== Transmembrane 9 superfamily member (Os08g0496900), Oryza sativa ==

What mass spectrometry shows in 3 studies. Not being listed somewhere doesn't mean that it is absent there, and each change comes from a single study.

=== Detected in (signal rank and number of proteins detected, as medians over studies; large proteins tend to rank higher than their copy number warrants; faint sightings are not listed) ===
leaf | #3400 of 7700 (2 studies, 2900 to 3900)
shoot | #2700 of 4300 (1 study)
shoot (Oryza sativa with Rhizoctonia solani) | #2700 of 4300 (1 study)
seed | #3200 of 6000 (1 study)

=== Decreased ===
leaves of two-week-old hydroponically grown rice plants | 150 mM NaCl (12 h) vs untreated | 1.9× (n=3)